# Akkermansia muciniphila Amuc_1726 UDP-glucuronate decarboxylase

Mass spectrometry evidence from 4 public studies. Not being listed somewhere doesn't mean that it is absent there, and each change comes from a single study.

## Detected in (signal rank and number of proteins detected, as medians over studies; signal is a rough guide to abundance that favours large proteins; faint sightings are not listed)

- cultured cells; #260 of 950 (2 studies, 210 to 310)
- feces (Mus musculus with Bacteroides caecimuris with Akkermansia muciniphila); #2700 of 3900 (1 study)

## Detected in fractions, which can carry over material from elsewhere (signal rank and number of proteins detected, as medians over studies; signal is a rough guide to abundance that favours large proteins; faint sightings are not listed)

- cultured cells, EV-free supernatant; #300 of 1000 (1 study)